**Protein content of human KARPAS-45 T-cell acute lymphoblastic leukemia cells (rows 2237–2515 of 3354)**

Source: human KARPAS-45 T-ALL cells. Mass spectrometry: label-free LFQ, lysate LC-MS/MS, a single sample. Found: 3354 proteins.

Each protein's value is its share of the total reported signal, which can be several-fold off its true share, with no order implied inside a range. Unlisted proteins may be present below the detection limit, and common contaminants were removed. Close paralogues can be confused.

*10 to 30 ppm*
AAR2 (Protein AAR2 homolog) [Q9Y312]
AARS2 (Alanine--tRNA ligase, mitochondrial) [Q5JTZ9]
ABCD3 (ATP-binding cassette sub-family D member 3) [P28288]
ABCF3 (ATP-binding cassette sub-family F member 3) [Q9NUQ8]
ABHD14B (Putative protein-lysine deacylase ABHD14B) [Q96IU4]
ACADSB (Short/branched chain specific acyl-CoA dehydrogenase, mitochondrial) [P45954]
ACAP1 (Arf-GAP with coiled-coil, ANK repeat and PH domain-containing protein 1) [Q15027]
ACSF2 (Medium-chain acyl-CoA ligase ACSF2, mitochondrial) [Q96CM8]
AGO2 (Protein argonaute-2) [Q9UKV8]
ALAD (Delta-aminolevulinic acid dehydratase) [P13716]
ALDH16A1 (Aldehyde dehydrogenase family 16 member A1) [Q8IZ83]
ALDOC (Fructose-bisphosphate aldolase C) [P09972]
ANAPC7 (Anaphase-promoting complex subunit 7) [Q9UJX3]
AP1S1 (AP-1 complex subunit sigma-1A) [P61966]
AP2A2 (AP-2 complex subunit alpha-2) [O94973]
ARFGEF1 (Brefeldin A-inhibited guanine nucleotide-exchange protein 1) [Q9Y6D6]
ARHGAP15 (Rho GTPase-activating protein 15) [Q53QZ3]
ARHGAP17 (Rho GTPase-activating protein 17) [Q68EM7]
ARMC6 (Armadillo repeat-containing protein 6) [Q6NXE6]
AS3MT (Arsenite methyltransferase) [Q9HBK9]
ASH2L (Set1/Ash2 histone methyltransferase complex subunit ASH2) [Q9UBL3]
ATP6V1C1 (V-type proton ATPase subunit C 1) [P21283]
ATP6V1G1 (V-type proton ATPase subunit G 1) [O75348]
BDH1 (D-beta-hydroxybutyrate dehydrogenase, mitochondrial) [Q02338]
BLM (RecQ-like DNA helicase BLM) [P54132]
BLOC1S2 (Biogenesis of lysosome-related organelles complex 1 subunit 2) [Q6QNY1]
BRK1 (Protein BRICK1) [Q8WUW1]
BTAF1 (TATA-binding protein-associated factor 172) [O14981]
BUB1 (Mitotic checkpoint serine/threonine-protein kinase BUB1) [O43683]
BUB1B (Mitotic checkpoint serine/threonine-protein kinase BUB1 beta) [O60566]
C2CD5 (C2 domain-containing protein 5) [Q86YS7]
C9orf78 (Splicing factor C9orf78) [Q9NZ63]
CAMK2D (Calcium/calmodulin-dependent protein kinase type II subunit delta) [Q13557]
CASP7 (Caspase-7) [P55210]
CCDC25 (Coiled-coil domain-containing protein 25) [Q86WR0]
CCDC43 (Coiled-coil domain-containing protein 43) [Q96MW1]
CCDC86 (Coiled-coil domain-containing protein 86) [Q9H6F5]
CCNA2 (Cyclin-A2) [P20248]
CCNK (Cyclin-K) [O75909]
CD7 (T-cell antigen CD7) [P09564]
CD99 (CD99 antigen) [P14209]
CDC27 (Cell division cycle protein 27 homolog) [P30260]
CHLSN (Protein cholesin) [Q9BRJ6]
CHUK (Inhibitor of nuclear factor kappa-B kinase subunit alpha) [O15111]
CISD1 (CDGSH iron-sulfur domain-containing protein 1) [Q9NZ45]
CKAP4 (Cytoskeleton-associated protein 4) [Q07065]
CLPB (Mitochondrial disaggregase) [Q9H078]
CMC2 (COX assembly mitochondrial protein 2 homolog) [Q9NRP2]
CNOT7 (CCR4-NOT transcription complex subunit 7) [Q9UIV1]
COA6 (Cytochrome c oxidase assembly factor 6 homolog) [Q5JTJ3]
COG6 (Conserved oligomeric Golgi complex subunit 6) [Q9Y2V7]
COIL (Coilin) [P38432]
COLGALT1 (Procollagen galactosyltransferase 1) [Q8NBJ5]
COPS7A (COP9 signalosome complex subunit 7a) [Q9UBW8]
CPSF4/CPSF4L (Cleavage and polyadenylation specificity factor subunit 4) [O95639]
CREB1/CREM (Cyclic AMP-responsive element-binding protein 1) [P16220]
CRLF3 (Cytokine receptor-like factor 3) [Q8IUI8]
CSNK1A1/CSNK1A1L (Casein kinase I isoform alpha) [P48729]
CTBP2 (C-terminal-binding protein 2) [P56545]
CTDP1 (RNA polymerase II subunit A C-terminal domain phosphatase) [Q9Y5B0]
CTSB (Cathepsin B) [P07858]
CWC15 (Spliceosome-associated protein CWC15 homolog) [Q9P013]
DARS2 (Aspartate--tRNA ligase, mitochondrial) [Q6PI48]
DBT (Lipoamide acyltransferase component of branched-chain alpha-keto acid dehydrogenase complex, mitochondrial) [P11182]
DCXR (L-xylulose reductase) [Q7Z4W1]
DDI2/DDI1 (Protein DDI1 homolog 2) [Q5TDH0]
DDRGK1 (DDRGK domain-containing protein 1) [Q96HY6]
DDX24 (ATP-dependent RNA helicase DDX24) [Q9GZR7]
DDX49 (Probable ATP-dependent RNA helicase DDX49) [Q9Y6V7]
DDX56 (Probable ATP-dependent RNA helicase DDX56) [Q9NY93]
DERA (Deoxyribose-phosphate aldolase) [Q9Y315]
DERL1 (Derlin-1) [Q9BUN8]
DHX36 (ATP-dependent DNA/RNA helicase DHX36) [Q9H2U1]
DNAAF10 (Dynein axonemal assembly factor 10) [Q96MX6]
DNTTIP2 (Deoxynucleotidyltransferase terminal-interacting protein 2) [Q5QJE6]
DPH5 (Diphthine methyl ester synthase) [Q9H2P9]
EEFSEC (Selenocysteine-specific elongation factor) [P57772]
EIF4EBP2 (Eukaryotic translation initiation factor 4E-binding protein 2) [Q13542]
EIPR1 (EARP and GARP complex-interacting protein 1) [Q53HC9]
ELOVL4 (Very long chain fatty acid elongase 4) [Q9GZR5]
EMC8 (ER membrane protein complex subunit 8) [O43402]
EMD (Emerin) [P50402]
EPS15 (Epidermal growth factor receptor substrate 15) [P42566]
EXOC4 (Exocyst complex component 4) [Q96A65]
EXOC7 (Exocyst complex component 7) [Q9UPT5]
EXOSC9 (Exosome complex component RRP45) [Q06265]
FGD3 (FYVE, RhoGEF and PH domain-containing protein 3) [Q5JSP0]
FMR1 (Fragile X messenger ribonucleoprotein 1) [Q06787]
FNBP1 (Formin-binding protein 1) [Q96RU3]
FNTB (Protein farnesyltransferase subunit beta) [P49356]
FOXK1 (Forkhead box protein K1) [P85037]
FPGS (Folylpolyglutamate synthase, mitochondrial) [Q05932]
GABARAPL2/GABARAPL1 (Gamma-aminobutyric acid receptor-associated protein-like 2) [P60520]
GABPB1 (GA-binding protein subunit beta-1) [Q06547]
GCSH (Glycine cleavage system H protein, mitochondrial) [P23434]
GFM1 (Elongation factor G, mitochondrial) [Q96RP9]
GINS3 (DNA replication complex GINS protein PSF3) [Q9BRX5]
GLCCI1 (Glucocorticoid-induced transcript 1 protein) [Q86VQ1]
GLMN (Glomulin) [Q92990]
GNA13 (Guanine nucleotide-binding protein subunit alpha-13) [Q14344]
GNAQ (Guanine nucleotide-binding protein G(q) subunit alpha) [P50148]
GNB1L (Guanine nucleotide-binding protein subunit beta-like protein 1) [Q9BYB4]
GNE (Bifunctional UDP-N-acetylglucosamine 2-epimerase/N-acetylmannosamine kinase) [Q9Y223]
GOPC (Golgi-associated PDZ and coiled-coil motif-containing protein) [Q9HD26]
GRIPAP1 (GRIP1-associated protein 1) [Q4V328]
GTF3C1 (General transcription factor 3C polypeptide 1) [Q12789]
GTF3C5 (General transcription factor 3C polypeptide 5) [Q9Y5Q8]
HEATR3 (HEAT repeat-containing protein 3) [Q7Z4Q2]
HEBP2 (Heme-binding protein 2) [Q9Y5Z4]
HERC4 (Probable E3 ubiquitin-protein ligase HERC4) [Q5GLZ8]
HEXA (Beta-hexosaminidase subunit alpha) [P06865]
HIRIP3 (HIRA-interacting protein 3) [Q9BW71]
HMGCL (Hydroxymethylglutaryl-CoA lyase, mitochondrial) [P35914]
HSPA13 (Heat shock 70 kDa protein 13) [P48723]
ID1 (DNA-binding protein inhibitor ID-1) [P41134]
IKBKG (NF-kappa-B essential modulator) [Q9Y6K9]
INF2 (Inverted formin-2) [Q27J81]
IPO11 (Importin-11) [Q9UI26]
IRAK4 (Interleukin-1 receptor-associated kinase 4) [Q9NWZ3]
IRF2BP1 (Interferon regulatory factor 2-binding protein 1) [Q8IU81]
ISY1 (Pre-mRNA-splicing factor ISY1 homolog) [Q9ULR0]
ITCH/WWP1 (E3 ubiquitin-protein ligase Itchy homolog) [Q96J02]
ITM2B (Integral membrane protein 2B) [Q9Y287]
ITM2C (Integral membrane protein 2C) [Q9NQX7]
KAT8 (Histone acetyltransferase KAT8) [Q9H7Z6]
KRR1 (KRR1 small subunit processome component homolog) [Q13601]
LCMT1 (Leucine carboxyl methyltransferase 1) [Q9UIC8]
LIMD2 (LIM domain-containing protein 2) [Q9BT23]
LRWD1 (Leucine-rich repeat and WD repeat-containing protein 1) [Q9UFC0]
LUC7L (Putative RNA-binding protein Luc7-like 1) [Q9NQ29]
MAK16 (Protein MAK16 homolog) [Q9BXY0]
MAPK3/MAPK4/MAPK6 (Mitogen-activated protein kinase 3) [P27361]
MAZ (Myc-associated zinc finger protein) [P56270]
MBD2 (Methyl-CpG-binding domain protein 2) [Q9UBB5]
MCAT (Malonyl-CoA-acyl carrier protein transacylase, mitochondrial) [Q8IVS2]
MCCC1 (Methylcrotonoyl-CoA carboxylase subunit alpha, mitochondrial) [Q96RQ3]
MED15 (Mediator of RNA polymerase II transcription subunit 15) [Q96RN5]
MED20 (Mediator of RNA polymerase II transcription subunit 20) [Q9H944]
MFGE8 (Lactadherin) [Q08431]
MLH1 (DNA mismatch repair protein Mlh1) [P40692]
MMAB (Corrinoid adenosyltransferase MMAB) [Q96EY8]
MOGS (Mannosyl-oligosaccharide glucosidase) [Q13724]
MPDU1 (Mannose-P-dolichol utilization defect 1 protein) [O75352]
MPI (Mannose-6-phosphate isomerase) [P34949]
MRPS17 (Small ribosomal subunit protein uS17m) [Q9Y2R5]
MRPS34 (Small ribosomal subunit protein mS34) [P82930]
MRPS7 (Small ribosomal subunit protein uS7m) [Q9Y2R9]
MTX1 (Metaxin-1) [Q13505]
MYD88 (Myeloid differentiation primary response protein MyD88) [Q99836]
NBN (Nibrin) [O60934]
NCBP3 (Nuclear cap-binding protein subunit 3) [Q53F19]
NCOR1 (Nuclear receptor corepressor 1) [O75376]
NCSTN (Nicastrin) [Q92542]
NDUFA12 (NADH dehydrogenase [ubiquinone] 1 alpha subcomplex subunit 12) [Q9UI09]
NDUFAF3 (NADH dehydrogenase [ubiquinone] 1 alpha subcomplex assembly factor 3) [Q9BU61]
NDUFS7 (NADH dehydrogenase [ubiquinone] iron-sulfur protein 7, mitochondrial) [O75251]
NDUFV3 (NADH dehydrogenase [ubiquinone] flavoprotein 3, mitochondrial) [P56181]
NELFB (Negative elongation factor B) [Q8WX92]
NIPBL (Nipped-B-like protein) [Q6KC79]
NIT1 (Deaminated glutathione amidase) [Q86X76]
NKAP/NKAPL (NF-kappa-B-activating protein) [Q8N5F7]
NOC4L (Nucleolar complex protein 4 homolog) [Q9BVI4]
NOL10 (Nucleolar protein 10) [Q9BSC4]
NOL11 (Nucleolar protein 11) [Q9H8H0]
NPTN (Neuroplastin) [Q9Y639]
NRBP1 (Nuclear receptor-binding protein) [Q9UHY1]
NRF1 (Nuclear respiratory factor 1) [Q16656]
NTPCR (Cancer-related nucleoside-triphosphatase) [Q9BSD7]
NUCKS1 (Nuclear ubiquitous casein and cyclin-dependent kinase substrate 1) [Q9H1E3]
NUDT4 (Diphosphoinositol polyphosphate phosphohydrolase 2) [Q9NZJ9]
NUSAP1 (Nucleolar and spindle-associated protein 1) [Q9BXS6]
NVL (Nuclear valosin-containing protein-like) [O15381]
PALM (Paralemmin-1) [O75781]
PANK4 (4'-phosphopantetheine phosphatase) [Q9NVE7]
PCYT2 (Ethanolamine-phosphate cytidylyltransferase) [Q99447]
PDP1 ([Pyruvate dehydrogenase [acetyl-transferring]]-phosphatase 1, mitochondrial) [Q9P0J1]
PEF1 (Peflin) [Q9UBV8]
PEX19 (Peroxisomal biogenesis factor 19) [P40855]
PEX5 (Peroxisomal targeting signal 1 receptor) [P50542]
PEX5L (PEX5-related protein) [Q8IYB4]
PGRMC2 (Membrane-associated progesterone receptor component 2) [O15173]
PHAX (Phosphorylated adapter RNA export protein) [Q9H814]
PHF14 (PHD finger protein 14) [O94880]
PHIP (PH-interacting protein) [Q8WWQ0]
PIK3CD (Phosphatidylinositol 4,5-bisphosphate 3-kinase catalytic subunit delta isoform) [O00329]
PLIN2 (Perilipin-2) [Q99541]
PLS3 (Plastin-3) [P13797]
PNKP (Bifunctional polynucleotide phosphatase/kinase) [Q96T60]
POLD3 (DNA polymerase delta subunit 3) [Q15054]
POLE (DNA polymerase epsilon catalytic subunit A) [Q07864]
POLR2K (DNA-directed RNA polymerases I, II, and III subunit RPABC4) [P53803]
POU2F1/POU2F2/POU2F3 (POU domain, class 2, transcription factor 1) [P14859]
PPP1R10 (Serine/threonine-protein phosphatase 1 regulatory subunit 10) [Q96QC0]
PRPF38B (Pre-mRNA-splicing factor 38B) [Q5VTL8]
PRXL2A (Peroxiredoxin-like 2A) [Q9BRX8]
PSMB10 (Proteasome subunit beta type-10) [P40306]
PSMG4 (Proteasome assembly chaperone 4) [Q5JS54]
PTGES2 (Prostaglandin E synthase 2) [Q9H7Z7]
PTRHD1 (Putative peptidyl-tRNA hydrolase PTRHD1) [Q6GMV3]
PUM2 (Pumilio homolog 2) [Q8TB72]
PUM3 (Pumilio homolog 3) [Q15397]
PUS1 (Pseudouridylate synthase 1 homolog) [Q9Y606]
QTRT1 (Queuine tRNA-ribosyltransferase catalytic subunit 1) [Q9BXR0]
RAB1A (Ras-related protein Rab-1A) [P62820]
RAB3GAP2 (Rab3 GTPase-activating protein non-catalytic subunit) [Q9H2M9]
RAB5B (Ras-related protein Rab-5B) [P61020]
RABEP1 (Rab GTPase-binding effector protein 1) [Q15276]
RACGAP1 (Rac GTPase-activating protein 1) [Q9H0H5]
RALB (Ras-related protein Ral-B) [P11234]
RBM42 (RNA-binding protein 42) [Q9BTD8]
RBMX2 (RNA-binding motif protein, X-linked 2) [Q9Y388]
RBPJ (Recombining binding protein suppressor of hairless) [Q06330]
RFC1 (Replication factor C subunit 1) [P35251]
RGS10 (Regulator of G-protein signaling 10) [O43665]
RHOT2 (Mitochondrial Rho GTPase 2) [Q8IXI1]
RIF1 (Telomere-associated protein RIF1) [Q5UIP0]
RIMOC1 (RAB7A-interacting MON1-CCZ1 complex subunit 1) [A6NDU8]
RIOK1 (Serine/threonine-protein kinase RIO1) [Q9BRS2]
RNF213 (E3 ubiquitin-protein ligase RNF213) [Q63HN8]
RPE/RPEL1 (Ribulose-phosphate 3-epimerase) [Q96AT9]
RPRD1A (Regulation of nuclear pre-mRNA domain-containing protein 1A) [Q96P16]
RRAGC/RRAGD (Ras-related GTP-binding protein C) [Q9HB90]
RRP1 (Ribosomal RNA processing protein 1 homolog A) [P56182]
RRP9 (U3 small nucleolar RNA-interacting protein 2) [O43818]
RSBN1L (Lysine-specific demethylase RSBN1L) [Q6PCB5]
RUNX2 (Runt-related transcription factor 2) [Q13950]
SCYL1 (N-terminal kinase-like protein) [Q96KG9]
SCYL2 (SCY1-like protein 2) [Q6P3W7]
SDF4 (45 kDa calcium-binding protein) [Q9BRK5]
SEC24D (Protein transport protein Sec24D) [O94855]
SEC61B (Protein transport protein Sec61 subunit beta) [P60468]
SH3GL1/SH3GL2 (Endophilin-A2) [Q99961]
SKIC2 (Superkiller complex protein 2) [Q15477]
SLC25A1 (Tricarboxylate transport protein, mitochondrial) [P53007]
SLC29A1 (Equilibrative nucleoside transporter 1) [Q99808]
SLC7A1/SLC7A2 (High affinity cationic amino acid transporter 1) [P30825]
SMAD3 (Mothers against decapentaplegic homolog 3) [P84022]
SNF8 (Vacuolar-sorting protein SNF8) [Q96H20]
SNRNP27 (U4/U6.U5 small nuclear ribonucleoprotein 27 kDa protein) [Q8WVK2]
SNX12 (Sorting nexin-12) [Q9UMY4]
SP1 (Transcription factor Sp1) [P08047]
SRP19 (Signal recognition particle 19 kDa protein) [P09132]
STX4 (Syntaxin-4) [Q12846]
SZRD1 (SUZ RNA-binding domain-containing) [Q7Z422]
TAB1 (TGF-beta-activated kinase 1 and MAP3K7-binding protein 1) [Q15750]
TAF5 (Transcription initiation factor TFIID subunit 5) [Q15542]
TDP2 (Tyrosyl-DNA phosphodiesterase 2) [O95551]
TELO2 (Telomere length regulation protein TEL2 homolog) [Q9Y4R8]
TERF2 (Telomeric repeat-binding factor 2) [Q15554]
THUMPD3 (tRNA (guanine(6)-N(2))-methyltransferase THUMP3) [Q9BV44]
TIGAR (Fructose-2,6-bisphosphatase TIGAR) [Q9NQ88]
TIMM10 (Mitochondrial import inner membrane translocase subunit Tim10) [P62072]
TLE3/TLE2 (Transducin-like enhancer protein 3) [Q04726]
TMEM165 (Putative divalent cation/proton antiporter TMEM165) [Q9HC07]
TMEM59 (Transmembrane protein 59) [Q9BXS4]
TMX2 (Thioredoxin-related transmembrane protein 2) [Q9Y320]
TMX3 (Protein disulfide-isomerase TMX3) [Q96JJ7]
TOE1 (Target of EGR1 protein 1) [Q96GM8]
TOX/TOX2/TOX3 (Thymocyte selection-associated high mobility group box protein TOX) [O94900]
TP53RK (EKC/KEOPS complex subunit TP53RK) [Q96S44]
TTC9C (Tetratricopeptide repeat protein 9C) [Q8N5M4]
TUBB4A (Tubulin beta-4A chain) [P04350]
UNG (Uracil-DNA glycosylase) [P13051]
UPF2 (Regulator of nonsense transcripts 2) [Q9HAU5]
UQCR10 (Cytochrome b-c1 complex subunit 9) [Q9UDW1]
USP15 (Ubiquitin carboxyl-terminal hydrolase 15) [Q9Y4E8]
USP24 (Ubiquitin carboxyl-terminal hydrolase 24) [Q9UPU5]
VAMP5 (Vesicle-associated membrane protein 5) [O95183]
VAMP8 (Vesicle-associated membrane protein 8) [Q9BV40]
VPS25 (Vacuolar protein-sorting-associated protein 25) [Q9BRG1]
VRK3 (Serine/threonine-protein kinase VRK3) [Q8IV63]
WDR33 (pre-mRNA 3' end processing protein WDR33) [Q9C0J8]
WDR48 (WD repeat-containing protein 48) [Q8TAF3]
WIPI2 (WD repeat domain phosphoinositide-interacting protein 2) [Q9Y4P8]
YJU2 (Splicing factor YJU2) [Q9BW85]
YRDC (Threonylcarbamoyl-AMP synthase) [Q86U90]
ZMYM2 (Zinc finger MYM-type protein 2) [Q9UBW7]
ZMYM4 (Zinc finger MYM-type protein 4) [Q5VZL5]
ZNF330 (Zinc finger protein 330) [Q9Y3S2]